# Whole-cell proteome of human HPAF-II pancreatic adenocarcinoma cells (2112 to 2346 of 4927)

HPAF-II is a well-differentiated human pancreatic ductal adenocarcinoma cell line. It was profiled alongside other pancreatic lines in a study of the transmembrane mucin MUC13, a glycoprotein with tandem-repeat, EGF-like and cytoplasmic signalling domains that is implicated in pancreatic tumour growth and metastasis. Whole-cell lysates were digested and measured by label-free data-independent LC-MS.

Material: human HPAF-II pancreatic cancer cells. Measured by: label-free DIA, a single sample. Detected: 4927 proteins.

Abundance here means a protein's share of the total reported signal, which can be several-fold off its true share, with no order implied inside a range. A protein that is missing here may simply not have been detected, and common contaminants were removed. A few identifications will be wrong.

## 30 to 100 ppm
Acyl-coenzyme A thioesterase 11 (ACOT11); Acireductone dioxygenase (ADI1); MICOS complex subunit MIC27 (APOOL); Rho guanine nucleotide exchange factor 16 (ARHGEF16); Copper transport protein ATOX1 (ATOX1); UPF0696 protein C11orf68 (C11orf68); Copper chaperone for superoxide dismutase (CCS); Leukocyte surface antigen CD47 (CD47); ATP-dependent clpX-like chaperone, mitochondrial (CLPX); Cytochrome c oxidase subunit 7C, mitochondrial (COX7C); Carnitine O-acetyltransferase (CRAT); DDB1- and CUL4-associated factor 13 (DCAF13); DDB1- and CUL4-associated factor 7 (DCAF7); dCTP pyrophosphatase 1 (DCTPP1).
Short-chain dehydrogenase/reductase 3 (DHRS3); ATP-dependent DNA/RNA helicase DHX36 (DHX36); Dimethyladenosine transferase (DIMT1); DnaJ homolog subfamily B member 6 (DNAJB6); EH domain-binding protein 1 (EHBP1); ER membrane protein complex subunit 8 (EMC8); Flotillin-2 (FLOT2); Fragile X messenger ribonucleoprotein 1 (FMR1); Guanine nucleotide-binding protein G(I)/G(S)/G(O) subunit gamma-10 (GNG10); Golgin subfamily A member 2 (GOLGA2); Gephyrin (GPHN); G-rich sequence factor 1 (GRSF1); General transcription factor IIF subunit 1 (GTF2F1); Hepatoma-derived growth factor-related protein 2 (HDGFL2).
Chromosome-associated kinesin KIF4A (KIF4A); Ragulator complex protein LAMTOR2 (LAMTOR2); LEM domain-containing protein 2 (LEMD2); Galectin-4 (LGALS4); U6 snRNA-associated Sm-like protein LSm3 (LSM3); Lysophospholipase-like protein 1 (LYPLAL1); Lysozyme C (LYZ); Amine oxidase [flavin-containing] B (MAOB); NADP-dependent malic enzyme (ME1); Mitochondrial fission factor (MFF); U3 small nucleolar ribonucleoprotein protein MPP10 (MPHOSPH10); Large ribosomal subunit protein mL38 (MRPL38); Large ribosomal subunit protein bL9m (MRPL9); Small ribosomal subunit protein bS1m (MRPS28).
Small ribosomal subunit protein uS5m (MRPS5); Methylsterol monooxygenase 1 (MSMO1); Myosin-10 (MYH10); N-alpha-acetyltransferase 50 (NAA50); NADH dehydrogenase [ubiquinone] 1 alpha subcomplex subunit 10, mitochondrial (NDUFA10); Negative elongation factor A (NELFA); Negative elongation factor B (NELFB); Nucleolar protein 16 (NOP16); Nuclear pore complex protein Nup153 (NUP153); 2'-5'-oligoadenylate synthase 1 (OAS1); PABIR family member 2 (PABIR2); Lymphokine-activated killer T-cell-originated protein kinase (PBK); Phosphoacetylglucosamine mutase (PGM3); Peptidyl-prolyl cis-trans isomerase NIMA-interacting 4 (PIN4).
Phosphatidylinositol 5-phosphate 4-kinase type-2 alpha (PIP4K2A); Plasminogen receptor (KT) (PLGRKT); Phospholipid scramblase 1 (PLSCR1); Polymerase delta-interacting protein 2 (POLDIP2); Amidophosphoribosyltransferase (PPAT); Serine/threonine-protein phosphatase 2A 65 kDa regulatory subunit A beta isoform (PPP2R1B); Proteasome inhibitor PI31 subunit (PSMF1); Rab GTPase-activating protein 1 (RABGAP1); Mitochondrial Rho GTPase 2 (RHOT2); Ribosome production factor 2 homolog (RPF2); Ras-related protein R-Ras (RRAS); Deoxynucleoside triphosphate triphosphohydrolase SAMHD1 (SAMHD1); Sarcolemmal membrane-associated protein (SLMAP); Sorting nexin-9 (SNX9).
STEAP1 protein (STEAP1); Syntaxin-12 (STX12); Symplekin (SYMPK); Synaptojanin-2-binding protein (SYNJ2BP); Thyroid receptor-interacting protein 11 (TRIP11); Pachytene checkpoint protein 2 homolog (TRIP13); U3 small nucleolar RNA-associated protein 14 homolog A (UTP14A); U3 small nucleolar RNA-associated protein 4 homolog (UTP4); Vacuolar protein sorting-associated protein VTA1 homolog (VTA1); WASH complex subunit 2A (WASHC2A); WD repeat-containing protein 11 (WDR11); WD repeat-containing protein 75 (WDR75); WD repeat-containing protein 82 (WDR82); DBIRD complex subunit ZNF326 (ZNF326).

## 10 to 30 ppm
Abl interactor 1 (ABI1); Acyl-coenzyme A thioesterase 8 (ACOT8); Acetyl-coenzyme A synthetase, cytoplasmic (ACSS2); Arf-GAP with dual PH domain-containing protein 1 (ADAP1); ADP-dependent glucokinase (ADPGK); ADP-ribosylhydrolase ARH3 (ADPRS); AP-2 complex subunit sigma (AP2S1); Armadillo repeat-containing protein 10 (ARMC10); Acid ceramidase (ASAH1); BH3-interacting domain death agonist (BID); Myc box-dependent-interacting protein 1 (BIN1); Bromodomain-containing protein 4 (BRD4); Bystin (BYSL); Ester hydrolase C11orf54 (C11orf54); Chromobox protein homolog 1 (CBX1); Coiled-coil domain-containing protein 124 (CCDC124); Mitochondrial potassium channel (CCDC51); Membrane cofactor protein (CD46); Tumor suppressor ARF (CDKN2A); Phosphatidate cytidylyltransferase 2 (CDS2); Chromodomain-helicase-DNA-binding protein 1 (CHD1); Protein cholesin (CHLSN); Charged multivesicular body protein 4a (CHMP4A).
Chromatin target of PRMT1 protein (CHTOP); Calcium and integrin-binding protein 1 (CIB1); Calmin (CLMN); COP9 signalosome complex subunit 3 (COPS3); Cleavage and polyadenylation specificity factor subunit 2 (CPSF2); Dehydrogenase/reductase SDR family member 4 (DHRS4); Dynamin-1 (DNM1); Deoxynucleotidyltransferase terminal-interacting protein 2 (DNTTIP2); Desmocollin-2 (DSC2); D-aminoacyl-tRNA deacylase 1 (DTD1); E3 ubiquitin-protein ligase DTX3L (DTX3L); Endoplasmic reticulum membrane protein complex subunit 7 (EMC7); Ribosomal RNA small subunit methyltransferase NEP1 (EMG1); ERBB receptor feedback inhibitor 1 (ERRFI1); Exocyst complex component 1 (EXOC1); Exocyst complex component 3 (EXOC3); Exocyst complex component 5 (EXOC5); Exosome complex component RRP42 (EXOSC7); Protein NOXP20 (FAM114A1); Ketosamine-3-kinase (FN3KRP); Polypeptide N-acetylgalactosaminyltransferase 5 (GALNT5); Cytokine-like nuclear factor N-PAC (GLYR1); N-acetylglucosamine-6-sulfatase (GNS).
Golgi phosphoprotein 3 (GOLPH3); Alanine aminotransferase 2 (GPT2); Factor VII-activating protease (HABP2); HBS1-like protein (HBS1L); Heme-binding protein 2 (HEBP2); E3 ubiquitin-protein ligase HECTD1 (HECTD1); Histamine N-methyltransferase (HNMT); Hsp70-binding protein 1 (HSPBP1); Huntingtin-interacting protein K (HYPK); Interferon-induced protein with tetratricopeptide repeats 3 (IFIT3); Importin-11 (IPO11); Interferon regulatory factor 2-binding protein 2 (IRF2BP2); Jupiter microtubule associated homolog 2 (JPT2); Lysine-specific demethylase 3B (KDM3B); Importin subunit alpha-4 (KPNA3); Kynurenine--oxoglutarate transaminase 3 (KYAT3); Large subunit GTPase 1 homolog (LSG1); U6 snRNA-associated Sm-like protein LSm8 (LSM8); Microtubule-associated protein 1B (MAP1B); Methyl-CpG-binding protein 2 (MECP2); Methylmalonyl-CoA mutase, mitochondrial (MMUT); Protein MON2 homolog (MON2); Large ribosomal subunit protein mL44 (MRPL44).
Small ribosomal subunit protein mS25 (MRPS25); Small ribosomal subunit protein mS26 (MRPS26); Small ribosomal subunit protein mS34 (MRPS34); Cytochrome b (MT-CYB); Mitochondrial carrier homolog 1 (MTCH1); Myeloid-associated differentiation marker (MYADM); Protein NDRG3 (NDRG3); NADH dehydrogenase [ubiquinone] 1 alpha subcomplex subunit 8 (NDUFA8); Serine/threonine-protein kinase Nek7 (NEK7); Notchless protein homolog 1 (NLE1); NPC intracellular cholesterol transporter 2 (NPC2); Nucleoporin Nup37 (NUP37); Nuclear pore complex protein Nup88 (NUP88); Poly(A) polymerase alpha (PAPOLA); [Pyruvate dehydrogenase [acetyl-transferring]]-phosphatase 1, mitochondrial (PDP1); GPI-anchor transamidase component PIGS (PIGS); Protein O-glucosyltransferase 3 (POGLUT3); Liprin-alpha-1 (PPFIA1); Peptidyl-prolyl cis-trans isomerase C (PPIC); Phostensin (PPP1R18); Serine/threonine-protein phosphatase 2A catalytic subunit alpha isoform (PPP2CA); Protein phosphatase 3 catalytic subunit alpha (PPP3CA); Guanine nucleotide-exchange factor SEC12 (PREB).
Pre-mRNA-splicing factor 38B (PRPF38B); Prostate stem cell antigen (PSCA); N-acetyltaurine hydrolase (PTER); Peptidyl-tRNA hydrolase 2, mitochondrial (PTRH2); Apoptosis-associated speck-like protein containing a CARD (PYCARD); Ras-related protein Rab-13 (RAB13); Rab3 GTPase-activating protein catalytic subunit (RAB3GAP1); Ras-related protein Rab-5B (RAB5B); Ras-related protein Ral-A (RALA); RNA-binding protein 28 (RBM28); Transcription factor p65 (RELA); Chaperone Ric-8A (RIC8A); E3 ubiquitin-protein ligase BRE1A (RNF20); Secretory carrier-associated membrane protein 1 (SCAMP1); Secretory carrier-associated membrane protein 2 (SCAMP2); Scinderin (SCIN); Succinate dehydrogenase [ubiquinone] cytochrome b small subunit, mitochondrial (SDHD); ADP/ATP translocase 1 (SLC25A4); Long-chain fatty acid transport protein 4 (SLC27A4); Proton-coupled zinc antiporter SLC30A1 (SLC30A1); Zinc transporter 7 (SLC30A7); Schlafen family member 5 (SLFN5); Small acidic protein (SMAP).
Synaptosomal-associated protein 23 (SNAP23); Sequestosome-1 (SQSTM1); Proto-oncogene tyrosine-protein kinase Src (SRC); Signal transducer and activator of transcription 3 (STAT3); Stromal interaction molecule 1 (STIM1); Syntaxin-5 (STX5); Syntaxin-7 (STX7); Synaptogyrin-2 (SYNGR2); Serine/threonine-protein kinase TAO3 (TAOK3); Deoxyribonuclease TATDN1 (TATDN1); Mitochondrial import inner membrane translocase subunit Tim9 (TIMM9); Tight junction protein ZO-3 (TJP3); Transmembrane 9 superfamily member 4 (TM9SF4); Transmembrane emp24 domain-containing protein 1 (TMED1); Transmembrane protein 263 (TMEM263); Targeting protein for Xklp2 (TPX2); E3 ubiquitin-protein ligase TRIM56 (TRIM56); Multifunctional methyltransferase subunit TRM112-like protein (TRMT112); tRNA (adenine(58)-N(1))-methyltransferase catalytic subunit TRMT61A (TRMT61A); Tetraspanin-1 (TSPAN1); Thioredoxin, mitochondrial (TXN2); Ubiquitin-associated domain-containing protein 2 (UBAC2); E3 ubiquitin-protein ligase UBR1 (UBR1).
E3 ubiquitin-protein ligase UBR5 (UBR5); Uroporphyrinogen decarboxylase (UROD); U3 small nucleolar RNA-associated protein 6 homolog (UTP6); Vesicle-associated membrane protein 2 (VAMP2); Vacuolar protein sorting-associated protein 45 (VPS45); Actin-binding protein WASF2 (WASF2); WW domain-binding protein 11 (WBP11); DNA repair protein XRCC1 (XRCC1); Zinc finger CCCH domain-containing protein 18 (ZC3H18); Zinc finger protein-like 1 (ZFPL1); MYND-type zinc finger-containing chromatin reader ZMYND8 (ZMYND8); Protein ZNRD2 (ZNRD2); Zinc finger Ran-binding domain-containing protein 2 (ZRANB2).